== TG 16:0_34:4 ==

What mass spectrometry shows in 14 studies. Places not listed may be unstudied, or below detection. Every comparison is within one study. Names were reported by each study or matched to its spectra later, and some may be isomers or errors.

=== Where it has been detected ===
blood plasma (Homo sapiens)  4 studies
liver (Mus musculus)  2 studies
blood serum (Homo sapiens)  1 study
umbilical cord blood plasma (Homo sapiens)  1 study
A549 cells (Homo sapiens)  1 study
T3M4 cells (Homo sapiens)  1 study
liver tumor (Mus musculus)  1 study
blood plasma (Mus musculus)  1 study
white adipose tissue (Myotis lucifugus)  1 study

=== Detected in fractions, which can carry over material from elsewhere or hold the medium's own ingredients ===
SH-SY5Y cells, endolysosomes (Homo sapiens)  1 study

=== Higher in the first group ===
long-chain triglyceride ketogenic diet vs control diet, in plasma of mice bearing A375 human melanoma xenografts: 1.9-fold (n=11)
long-chain triglyceride ketogenic diet vs control diet, in plasma of mice bearing WM3000 human melanoma xenografts: 3-fold (n=12)
LCT-MCT ketogenic diet vs control diet, in plasma of mice bearing WM3000 human melanoma xenografts: 3.1-fold (n=12)
long-chain triglyceride ketogenic diet vs control diet, in plasma of mice bearing WM47 human melanoma xenografts: 2.3-fold (n=7)
TLR3 ligand (48 h) vs no ligand, both preloaded with acetylated LDL, in bone marrow-derived macrophages from male C57BL/6J mice: 7.2-fold (n=4)
TLR4 ligand (48 h) vs no ligand, both preloaded with acetylated LDL, in bone marrow-derived macrophages from male C57BL/6J mice: 22-fold (n=4)
TLR7 ligand (48 h) vs no ligand, both preloaded with acetylated LDL, in bone marrow-derived macrophages from male C57BL/6J mice: 15-fold (n=4)
TLR9 ligand (48 h) vs no ligand, both preloaded with acetylated LDL, in bone marrow-derived macrophages from male C57BL/6J mice: 2.5-fold (n=4)

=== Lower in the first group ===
chronic 10% CCl4 vs olive oil control, in liver of adult male mice: 1.9-fold (n=6)